**Protein composition of unpressed perennial ryegrass (Lolium perenne) shoot biomass**

Perennial ryegrass (var. Abosan 1) was grown in a climate chamber for about seven weeks and the fresh shoots were harvested for green biorefining. This is the unprocessed starting material before screw pressing separates it into a green juice and a fibrous pulp. Few ryegrass protein sequences are catalogued, so most proteins were identified against the proteome of the related model grass Brachypodium distachyon.

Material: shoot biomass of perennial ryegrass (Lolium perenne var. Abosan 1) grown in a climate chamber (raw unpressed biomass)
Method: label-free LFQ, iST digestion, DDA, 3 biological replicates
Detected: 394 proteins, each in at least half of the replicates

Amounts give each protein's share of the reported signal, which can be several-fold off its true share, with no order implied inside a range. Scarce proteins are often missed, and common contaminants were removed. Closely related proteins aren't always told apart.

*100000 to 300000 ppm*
rbcL (Ribulose bisphosphate carboxylase large chain); rbcS (Ribulose bisphosphate carboxylase small subunit).

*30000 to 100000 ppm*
I1IIX6 (Ribulose bisphosphate carboxylase small subunit, chloroplastic).

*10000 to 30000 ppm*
atpA (ATP synthase subunit alpha, chloroplastic) from Lolium perenne; atpB (ATP synthase subunit beta, chloroplastic) from Lolium perenne; BRADI_1g25430v3 (Oxygen-evolving enhancer protein 3, chloroplastic) from Brachypodium distachyon; I1HGC1 (Chlorophyll a-b binding protein, chloroplastic) from Brachypodium distachyon; I1IDL7 (Histone H2B) from Brachypodium distachyon; I1IJ14 (Ribulose bisphosphate carboxylase/oxygenase activase, chloroplastic) from Brachypodium distachyon; I1IYE6 (Chlorophyll a-b binding protein, chloroplastic) from Brachypodium distachyon; LOC100826210 (Photosystem I reaction center subunit II, chloroplastic) from Brachypodium distachyon; LOC100827507 (33 kDa subunit of oxygen evolving system of photosystem II) from Brachypodium distachyon; LOC100834994 (Chlorophyll a-b binding protein, chloroplastic) from Brachypodium distachyon; LOC100838367 (Chlorophyll a-b binding protein, chloroplastic) from Brachypodium distachyon; LOC100842929 (Chlorophyll a-b binding protein, chloroplastic) from Brachypodium distachyon; psaB (Photosystem I P700 chlorophyll a apoprotein A2) from Lolium perenne; psbE (Cytochrome b559 subunit alpha) from Lolium perenne; RcaA2 (Ribulose bisphosphate carboxylase/oxygenase activase, chloroplastic) from Lolium perenne.

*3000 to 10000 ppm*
A0A0Q3GPB2 ((S)-2-hydroxy-acid oxidase); A0A0Q3J942 (Carbonic anhydrase); A0A0Q3LKL4 (Glyceraldehyde-3-phosphate dehydrogenase); atp1 (ATP synthase subunit alpha) from Lolium perenne; atpE (ATP synthase epsilon chain, chloroplastic) from Lolium perenne; I1GMD6 (Histone H4); I1HI26 (Phosphoglycerate kinase); I1HQG7 (ATP synthase subunit beta); I1I7C6 (Chlorophyll a-b binding protein, chloroplastic); I1IPJ1 (Histone H2A); I1IT17 (Ubiquitin-like domain-containing protein); I1IYG7 (Glyceraldehyde-3-phosphate dehydrogenase); LOC100824314 (Ferredoxin--NADP reductase, chloroplastic); LOC100824663 (ATP synthase subunit gamma); LOC100825584 (Fructose-bisphosphate aldolase); LOC100827756 (Uncharacterized protein); LOC100827919 (23 kDa subunit of oxygen evolving system of photosystem II); LOC100828873 (Sedoheptulose-1,7-bisphosphatase, chloroplastic); LOC100835853 (Chlorophyll a-b binding protein, chloroplastic); LOC100836194 (Fructose-bisphosphate aldolase); LOC100837200 (transketolase); LOC100837816 (PSI subunit V); LOC100840579 (Photosystem I subunit O); LOC100842398 (thioredoxin-dependent peroxiredoxin); LOC100842712 (Glutamine synthetase); LOC100844703 (Ferredoxin--NADP reductase, chloroplastic); LOC100845191 (Glycine cleavage system P protein); petA (Cytochrome f) from Lolium perenne; psaA (Photosystem I P700 chlorophyll a apoprotein A1) from Lolium perenne; psbA (Photosystem II protein D1) from Lolium perenne.
rs1 (Putative salt-stress root protein) from Lolium perenne.

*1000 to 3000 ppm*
A0A0Q3GCU2 (Vacuolar ATP synthase subunit E); A0A0Q3IGR2 (L-ascorbate peroxidase); A0A0Q3KWM9 (Small ribosomal subunit protein uS2); A0A2K2DIF1 (Malate dehydrogenase); APQ (Putative PIP-type aquaporin) from Lolium perenne; BRADI_1g59220v3 (alanine transaminase); BRADI_1g67020v3 (fructose-bisphosphatase); BRADI_3g00330v3 (Glycerate dehydrogenase); BRADI_3g14057v3 (Glyceraldehyde-3-phosphate dehydrogenase); BRADI_3g41800v3 (peptidylprolyl isomerase); BRADI_3g42627v3 (Chlorophyll a-b binding protein, chloroplastic); EF1-alpha (Elongation factor 1-alpha) from Lolium perenne; GF14a (GF14a protein); GPC3 (Cytosolic glyceraldehyde-3-phosphate dehydrogenase) from Lolium perenne; GST (Glutathione S-transferase) from Lolium perenne; H6BDH8 (Glycine decarboxylase P subunit) from Lolium perenne; I1GRK9 (glutamate synthase (ferredoxin)); I1GVU2 (V-type proton ATPase catalytic subunit A); I1GXV6 (Vacuolar proton pump subunit B); I1H0H7 (H(+)-exporting diphosphatase); I1H1D0 (RuBisCO large subunit-binding protein subunit beta, chloroplastic); I1H434 ((S)-2-hydroxy-acid oxidase); I1H7F9 (phosphopyruvate hydratase); I1HEK5 (EF-hand domain-containing protein); I1HKJ7 (Superoxide dismutase); I1HXP1 (Phosphoglycerate kinase); I1I289 (ACT domain-containing protein ACR).
I1IA29 (Tr-type G domain-containing protein); I1ICV8 (Phosphoribulokinase); I1J1F3 (Plant heme peroxidase family profile domain-containing protein); LOC100821378 (plastoquinol--plastocyanin reductase); LOC100821428 (NAD-dependent epimerase/dehydratase domain-containing protein); LOC100821951 (RRM domain-containing protein); LOC100822901 (beta-glucosidase); LOC100824270 (Uncharacterized protein); LOC100824311 (peptidylprolyl isomerase); LOC100824461 (5-methyltetrahydropteroyltriglutamate--homocysteine S-methyltransferase); LOC100824957 (Aminomethyltransferase); LOC100825296 (Uncharacterized protein); LOC100825430 (Enoyl reductase (ER) domain-containing protein); LOC100825651 (Adenosylhomocysteinase); LOC100826491 (Catalase); LOC100827920 (Photosystem II repair protein PSB27-H1, chloroplastic); LOC100827922 (Uncharacterized protein); LOC100829343 (Triosephosphate isomerase); LOC100829807 (inorganic diphosphatase); LOC100830133 (Elongation factor Tu); LOC100831350 (Rhodanese domain-containing protein); LOC100832550 (Malate dehydrogenase); LOC100832622 (AAA+ ATPase domain-containing protein); LOC100832935 (Fructose-bisphosphate aldolase); LOC100834081 (Ribosome-recycling factor, chloroplastic); LOC100836842 (Chlorophyll a-b binding protein, chloroplastic); LOC100837608 (5-methyltetrahydropteroyltriglutamate--homocysteine S-methyltransferase).
LOC100838766 (thioredoxin-dependent peroxiredoxin); LOC100838967 (L-ascorbate peroxidase); LOC100840444 (Plastid lipid-associated protein/fibrillin conserved domain-containing protein); LOC100841049 (Malate dehydrogenase); LOC100842727 (AAA+ ATPase domain-containing protein); LOC100842850 (Triosephosphate isomerase, cytosolic); LOC100843106 (Serine hydroxymethyltransferase); LOC100844172 (TPM domain-containing protein); LOC100844323 (Thioredoxin domain-containing protein); LOC100844889 (Glutaredoxin-dependent peroxiredoxin); LOC100846575 (RuBisCO large subunit-binding protein subunit alpha, chloroplastic); LOC100846704 (Ribosomal protein L7/L12 C-terminal domain-containing protein); LOC100846890 (Actin); LOC104581321 (ADP/ATP translocase); NDPK (Nucleoside diphosphate kinase) from Lolium perenne; NDPK3 (Nucleoside diphosphate kinase); NDPK4 (Nucleoside diphosphate kinase); petB (Cytochrome b6) from Lolium perenne; PR3-2 (chitinase) from Lolium perenne.

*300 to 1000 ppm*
A0A0Q3FDL3 (Glucose-1-phosphate adenylyltransferase); A0A0Q3FLA7 (Succinate-CoA ligase subunit beta); A0A0Q3FMC6 (Ribosomal protein); A0A0Q3HLX8 (lactoylglutathione lyase); A0A0Q3I867 (2-oxoglutarate dehydrogenase, mitochondrial); A0A0Q3IB24 (Phosphoglycolate phosphatase); A0A0Q3ITY3 (Phosphoribulokinase/uridine kinase domain-containing protein); A0A0Q3J0Y5 (Pyruvate, phosphate dikinase); A0A0Q3JKL5 (phosphoenolpyruvate carboxylase); A0A0Q3LQ58 (Malate dehydrogenase); A0A2K2D022 (Chloroplast inner envelope protein); A0A2K2DNS2 (Uncharacterized protein); BRADI_1g11440v3 (phosphoglucomutase (alpha-D-glucose-1,6-bisphosphate-dependent)); BRADI_1g77047v3 (PsbP C-terminal domain-containing protein); BRADI_2g57590v3 (Rhodanese domain-containing protein); BRADI_2g59210v3 (50S ribosomal protein L27, chloroplastic); BRADI_3g20677v3 (Amine oxidase domain-containing protein); BRADI_3g54020v3 (Cytosol aminopeptidase domain-containing protein); BRADI_4g19470v3 (Serine hydroxymethyltransferase); BRADI_5g09500v3 (Large ribosomal subunit protein uL18 C-terminal eukaryotes domain-containing protein); BRADI_5g26060v3 (Thioredoxin domain-containing protein); CAD4 (cinnamyl-alcohol dehydrogenase) from Lolium perenne; GS1a (Glutamine synthetase) from Lolium perenne; H6BDG0 (Putative monodehydroascorbate reductase) from Lolium perenne; H6BDG4 (Catalase) from Lolium perenne; H6BDM4 (glycine hydroxymethyltransferase) from Lolium perenne; H6BDN1 (Putative 4-hydroxy-3-methylbut-2-enyl diphosphate reductase) from Lolium perenne; H6BDN5 (Putative dehydroascorbate reductase) from Lolium perenne; I1GWP1 (RNA helicase).
I1GXU5 (Elongation factor 1-gamma 2); I1H2L0 (ADP-ribosylation factor); I1H4V9 (40S ribosomal protein S6); I1H9M9 (Cell division cycle protein 48); I1HF18 (S-adenosylmethionine synthase); I1HHK7 (Ras-related protein Rab7); I1HKX7 (Uncharacterized protein); I1HPZ8 (Isocitrate dehydrogenase); I1HTQ8 (fructose-bisphosphatase); I1HXL8 (Tubulin beta chain); I1HXN5 (hydroxymethylbilane synthase); I1HYA9 (Lipoxygenase); I1I7E8 (NADP-dependent glyceraldehyde-3-phosphate dehydrogenase); I1I8C4 (Histidine kinase/HSP90-like ATPase domain-containing protein); I1I8W0 (Ribosomal protein L22); I1I9A3 (L-ascorbate peroxidase); I1I9J3 (Plectin/eS10 N-terminal domain-containing protein); I1IA06 (Clp R domain-containing protein); I1IA47 (Clp R domain-containing protein); I1IEU3 (Mitochondrial phosphate transporter); I1IIB4 (30S ribosomal protein S4, chloroplastic); I1IP08 (RRM domain-containing protein); I1ISL8 (UTP--glucose-1-phosphate uridylyltransferase); I1ITW0 (Small ribosomal subunit protein uS7c); I1IVG2 (Cysteine synthase); I1IXJ1 (30S ribosomal protein S11, chloroplastic); I1J1B5 (Ribosomal protein L11 C-terminal domain-containing protein); I1J1I2 (Ribosomal protein L30 ferredoxin-like fold domain-containing protein); LOC100820868 (Fibronectin type III-like domain-containing protein).
LOC100820968 (Elongation factor G, chloroplastic); LOC100821047 (glutathione transferase); LOC100821125 (GF14c1 protein); LOC100821681 (Translation elongation factor EF1B beta/delta subunit guanine nucleotide exchange domain-containing protein); LOC100822310 (S5 DRBM domain-containing protein); LOC100822991 (RuBisCO large subunit-binding protein subunit alpha, chloroplastic); LOC100823154 (Dihydrolipoyl dehydrogenase); LOC100823240 (Glutathione peroxidase); LOC100823320 (RRM domain-containing protein); LOC100823353 (Histidine kinase/HSP90-like ATPase domain-containing protein); LOC100823611 (S1 motif domain-containing protein); LOC100823882 (glutathione dehydrogenase (ascorbate)); LOC100823900 (thioredoxin-dependent peroxiredoxin); LOC100824144 (GF14g protein); LOC100824310 (peptide-methionine (S)-S-oxide reductase); LOC100825356 (Clp R domain-containing protein); LOC100825736 (Uncharacterized protein); LOC100826639 (KOW domain-containing protein); LOC100826802 (ribulose-phosphate 3-epimerase); LOC100827187 (Glutamate decarboxylase); LOC100827203 (Large ribosomal subunit protein uL15/eL18 domain-containing protein); LOC100828019 (40S ribosomal protein S18); LOC100829026 (NAD-dependent epimerase/dehydratase domain-containing protein); LOC100829128 (NADP-dependent oxidoreductase domain-containing protein); LOC100829187 (ATP citrate synthase); LOC100829722 (30S ribosomal protein S3, chloroplastic); LOC100830706 (Thioredoxin domain-containing protein); LOC100830971 (Beta-galactosidase); LOC100831056 (Superoxide dismutase).
LOC100831644 (Aminotransferase class I/classII domain-containing protein); LOC100831674 (Large ribosomal subunit protein uL6 alpha-beta domain-containing protein); LOC100832294 (coproporphyrinogen oxidase); LOC100832297 (Plastid lipid-associated protein/fibrillin conserved domain-containing protein); LOC100832450 (Uncharacterized protein); LOC100832789 (Band 7 domain-containing protein); LOC100833155 (Aldehyde dehydrogenase domain-containing protein); LOC100834005 (Uncharacterized protein); LOC100834028 (ATP synthase subunit gamma, mitochondrial); LOC100834583 (Cyanobacterial aminoacyl-tRNA synthetase CAAD domain-containing protein); LOC100835132 (Cytochrome b-c1 complex subunit Rieske, mitochondrial); LOC100835392 (phosphoglycerate mutase (2,3-diphosphoglycerate-independent)); LOC100835896 (Large ribosomal subunit protein uL2 C-terminal domain-containing protein); LOC100835973 (V-type proton ATPase subunit a); LOC100836128 (Cytochrome b5 heme-binding domain-containing protein); LOC100836154 (geranylgeranyl diphosphate reductase); LOC100836182 (6-phosphogluconate dehydrogenase, decarboxylating); LOC100836426 (UDP-arabinopyranose mutase); LOC100836461 (Elongation factor Ts, mitochondrial); LOC100836872 (Peptidase M16C associated domain-containing protein); LOC100837457 (Iron-binding zinc finger CDGSH type domain-containing protein); LOC100837519 (Large ribosomal subunit protein uL5c); LOC100837579 (glutathione transferase); LOC100837890 (Peroxidase); LOC100838011 (lactoylglutathione lyase); LOC100838388 (FAD-binding FR-type domain-containing protein); LOC100838410 (Small ribosomal subunit protein uS10 domain-containing protein); LOC100838918 (Aconitate hydratase); LOC100838929 (Adenosine kinase).
LOC100839089 (lactoylglutathione lyase); LOC100839765 (Glucose-1-phosphate adenylyltransferase); LOC100839796 (ATP synthase F1 complex delta/epsilon subunit N-terminal domain-containing protein); LOC100839817 (Cysteine synthase); LOC100840120 (Peptidyl-prolyl cis-trans isomerase); LOC100840403 (Uncharacterized protein); LOC100841218 (glutathione transferase); LOC100841350 (Thylakoid lumenal 17.4 kDa protein, chloroplastic); LOC100841671 (Clathrin heavy chain); LOC100841864 (Uncharacterized protein); LOC100842737 (Ribosomal protein); LOC100843308 (Uncharacterized protein); LOC100843413 (Photosystem II stability/assembly factor); LOC100843702 (Ribosomal protein L3); LOC100844822 (PGR5-like protein 1A, chloroplastic); LOC100845106 (glutamate-1-semialdehyde 2,1-aminomutase); LOC100845116 (Large ribosomal subunit protein uL4 C-terminal domain-containing protein); LOC100845528 (Large ribosomal subunit protein uL4c); LOC100845905 (Large ribosomal subunit protein bL9c); LOC100846063 (Plasma membrane ATPase); LOC100846322 (40S ribosomal protein S17); LOC100846344 (Plastid lipid-associated protein/fibrillin conserved domain-containing protein); LOC100846406 (40S ribosomal protein S4); LOC100846768 (Tubulin alpha chain); LOC104583534 (60S acidic ribosomal protein P0); NIR (Ferredoxin--nitrite reductase, chloroplastic) from Lolium perenne; oxo3 (Germin-like protein) from Lolium perenne; rpl2-A (Large ribosomal subunit protein uL2cz/uL2cy) from Lolium perenne; rps8 (Small ribosomal subunit protein uS8c) from Lolium perenne.
SHOOT1 (Shoot1 protein); VatpC (V-type proton ATPase subunit C).

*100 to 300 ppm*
A0A0Q3HC43 (Malate dehydrogenase); A0A0Q3HE50 (Peroxidase); A0A0Q3K0H7 (Dihydrolipoyl dehydrogenase); A0A0Q3MHM8 (magnesium-protoporphyrin IX monomethyl ester (oxidative) cyclase); A0A0Q3P104 (Uncharacterized protein); A0A2K2D841 (Protein translocase subunit SecA); ALDH7 (aldehyde dehydrogenase (NAD(+))) from Lolium perenne; BRADI_1g18320v3 (PspA/IM30 family protein); BRADI_1g27450v3 (Asparagine--tRNA ligase); BRADI_1g54390v3 (Zeta-carotene desaturase); BRADI_2g20710v3 (NAD(P)H dehydrogenase (quinone)); BRADI_3g58780v3 (Large ribosomal subunit protein uL29c); BRADI_4g25740v3 (Translation elongation factor P/YeiP central domain-containing protein); CAD1 (cinnamyl-alcohol dehydrogenase) from Lolium perenne; cox1 (Cytochrome c oxidase subunit 1) from Lolium perenne; I1GMR9 (Succinate dehydrogenase [ubiquinone] flavoprotein subunit, mitochondrial); I1GNX4 (Glutamate decarboxylase); I1GNZ0 (Actin); I1GSD1 (LL-diaminopimelate aminotransferase); I1GTZ4 (Uncharacterized protein); I1GY46 (Aspartate aminotransferase); I1H037 (Sucrose synthase); I1H2B8 (Prohibitin); I1H2R2 (Cytochrome b-c1 complex subunit 7); I1H2X6 (methylmalonate-semialdehyde dehydrogenase (CoA acylating)).
I1HTV9 (CRAL-TRIO domain-containing protein); I1HWC4 (Catalase); I1I0K6 (Succinate dehydrogenase [ubiquinone] iron-sulfur subunit, mitochondrial); I1I5B9 (Serine carboxypeptidase S28 family protein); I1I838 (Histidine kinase/HSP90-like ATPase domain-containing protein); I1I9Q9 (40S ribosomal protein S8); I1ID04 (inorganic diphosphatase); I1IKE1 (Proteasome subunit alpha type); I1IQ49 (AAA+ ATPase domain-containing protein); I1ITB7 (Carboxypeptidase); LOC100820900 (Uncharacterized protein); LOC100821409 (NADPH-protochlorophyllide oxidoreductase); LOC100821411 (Citrate synthase); LOC100821920 (NAC-A/B domain-containing protein); LOC100822460 (GrpE protein homolog); LOC100822473 (Uroporphyrinogen decarboxylase); LOC100823060 (Phosphotransferase); LOC100823441 (RNA helicase); LOC100823576 (Cupin type-1 domain-containing protein); LOC100823884 (Annexin); LOC100824173 (PDZ domain-containing protein); LOC100824548 (Pyruvate kinase); LOC100824992 (NAD(P)-binding domain-containing protein); LOC100825019 (alanine transaminase); LOC100825240 (UDP-glucuronate decarboxylase).
LOC100825917 (Protein kinase domain-containing protein); LOC100826235 (Phospholipase D); LOC100826457 (NAD(P)-binding domain-containing protein); LOC100826801 (Mitochondrial outer membrane protein porin 5); LOC100827201 (Polyadenylate-binding protein); LOC100827540 (Proteasome subunit beta); LOC100828035 (Glucose-6-phosphate isomerase); LOC100828970 (isopentenyl-diphosphate Delta-isomerase); LOC100829435 (20 kDa chaperonin, chloroplastic); LOC100829805 (NADH-cytochrome b5 reductase); LOC100830109 (Dihydrolipoyl dehydrogenase); LOC100830190 (Formate dehydrogenase, mitochondrial); LOC100830374 (GrpE protein homolog); LOC100832013 (RRM domain-containing protein); LOC100832459 (Thylakoid lumenal protein TL20.3, chloroplastic); LOC100832580 (CSC1-like protein ERD4); LOC100833134 (peptidylprolyl isomerase); LOC100834423 (Enoyl reductase (ER) domain-containing protein); LOC100834653 (Glutathione reductase); LOC100834839 (Bacterial surface antigen (D15) domain-containing protein); LOC100835059 (PsbP C-terminal domain-containing protein); LOC100835175 (Zeaxanthin epoxidase, chloroplastic); LOC100835651 (50S ribosomal protein L3, chloroplastic); LOC100835762 (PH domain-containing protein); LOC100836127 (HP domain-containing protein).
LOC100836887 (Isopropylmalate dehydrogenase-like domain-containing protein); LOC100837273 (Alanine--tRNA ligase); LOC100837463 (fructokinase); LOC100837928 (non-reducing end alpha-L-arabinofuranosidase); LOC100838248 (Uncharacterized protein); LOC100838274 (EF-hand domain-containing protein); LOC100838474 (protein disulfide-isomerase); LOC100838681 (PDZ domain-containing protein); LOC100839236 (Phenylalanine ammonia-lyase); LOC100840235 (EF-hand domain-containing protein); LOC100841376 (UDP-glucose 6-dehydrogenase); LOC100841470 (Eukaryotic translation initiation factor 3 subunit I); LOC100841709 (Thiamine thiazole synthase, chloroplastic); LOC100842898 (Aconitate hydratase); LOC100843181 (Proteasome subunit alpha type); LOC100843490 (Uncharacterized protein); LOC100843944 (Chlorophyll a-b binding protein, chloroplastic); LOC100844077 (dihydropyrimidine dehydrogenase (NADP(+))); LOC100844331 (NADH dehydrogenase [ubiquinone] iron-sulfur protein 1, mitochondrial); LOC100844573 (Dienelactone hydrolase domain-containing protein); LOC100845273 (PsbP C-terminal domain-containing protein); LOC100845336 (phosphoenolpyruvate carboxylase); LOC100845415 (NmrA-like domain-containing protein); LOC100845975 (Glutaredoxin-dependent peroxiredoxin); LOC100846146 (GF14f protein).
LOC100846545 (Protein disulfide-isomerase); LOC100846627 (Nascent polypeptide-associated complex subunit beta); nad7 (NAD(P)H dehydrogenase subunit H) from Lolium perenne; PI-PLC2 (Phosphoinositide phospholipase C); Q05G11 (Fructan 6-fructosyltransferase) from Lolium perenne; rps7-A (Small ribosomal subunit protein uS7cz/uS7cy) from Lolium perenne.

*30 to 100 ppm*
A0A0Q3HH24 (Peptidase S9 prolyl oligopeptidase catalytic domain-containing protein); BRADI_1g05743v3 (Endopeptidase Clp); I1HLG1 (CBM20 domain-containing protein); I1I2S6 (Translation initiation factor IF- 2 domain-containing protein); I1IGI1 (argininosuccinate synthase); I1ILG4 (Alpha-mannosidase); LOC100822538 (Peptide-methionine (R)-S-oxide reductase); LOC100823775 (Thioredoxin domain-containing protein); LOC100826086 (L-ascorbate peroxidase); LOC100829889 (2-C-methyl-D-erythritol 4-phosphate cytidylyltransferase).
LOC100830703 (PPIase cyclophilin-type domain-containing protein); LOC100831133 (hydroperoxide dehydratase); LOC100832830 (VOC domain-containing protein); LOC100839499 (Protein kinase domain-containing protein); LOC100841794 (Annexin); LOC100843578 (oligopeptidase A); LOC100844645 (Glutathione hydrolase); LOC100846793 (Methylenetetrahydrofolate reductase); P5CR (Pyrroline-5-carboxylate reductase) from Lolium perenne.

The RuBisCO large and small subunits lead the list, followed by chloroplast ATP synthase, RuBisCO activase, chlorophyll a-b binding proteins and photosystem subunits, as expected for green leaf tissue. Calvin cycle enzymes such as aldolase, glyceraldehyde-3-phosphate dehydrogenase, phosphoglycerate kinase, sedoheptulose-1,7-bisphosphatase and transketolase are also prominent. Core histones H2B, H4 and H2A rank fairly high.